# Proteus mirabilis Elongation factor P (efp) [B4EXC9]

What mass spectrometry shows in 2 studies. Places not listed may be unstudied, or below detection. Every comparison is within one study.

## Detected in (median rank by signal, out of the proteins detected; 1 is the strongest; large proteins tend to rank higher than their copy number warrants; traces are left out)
biofilm (Proteus mirabilis with Escherichia coli with Enterococcus faecalis) — no. 350 of 5700 (1 study)
biofilm (Proteus mirabilis with Enterococcus faecalis) — no. 370 of 5000 (1 study)
biofilm (Proteus mirabilis with Escherichia coli) — no. 390 of 5300 (1 study)
cultured cells — no. 560 of 1700 (1 study)